# TG 15:0_30:1

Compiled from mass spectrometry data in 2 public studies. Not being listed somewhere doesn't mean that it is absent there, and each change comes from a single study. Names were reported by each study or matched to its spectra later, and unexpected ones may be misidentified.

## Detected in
• blood plasma (Homo sapiens) [1 study]
• MCF-7 cells (Homo sapiens) [1 study]
• T-47D cells (Homo sapiens) [1 study]

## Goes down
• giredestrant plus palbociclib (7 days) vs DMSO, in human T-47D breast cancer cells: 2× (n=4)